Probable iron export permease protein FetB (fetB), Escherichia coli

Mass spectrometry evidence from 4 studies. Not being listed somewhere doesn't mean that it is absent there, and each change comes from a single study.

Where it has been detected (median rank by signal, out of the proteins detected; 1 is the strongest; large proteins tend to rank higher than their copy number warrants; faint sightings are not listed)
- biofilm: rank 1600 of 2400 (1 study)

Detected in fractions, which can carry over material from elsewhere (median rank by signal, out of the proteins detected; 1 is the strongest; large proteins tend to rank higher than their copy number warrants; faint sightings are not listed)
- cultured cells, protein aggregates: rank 520 of 2400 (1 study)

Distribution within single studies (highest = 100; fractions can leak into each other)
- fractions of cultured cells: membrane vesicles, gradient fraction 4 100, membrane vesicles, gradient fraction 3 93, membrane vesicles, gradient fraction 5 81, membrane vesicles, gradient fraction 6 63, down to membrane vesicles 34

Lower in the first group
- nitroxoline-resistant mutant M7 vs wild type [Escherichia coli ATCC 25922 grown to early stationary phase in Mueller-Hinton broth]: 1.9-fold (n=4)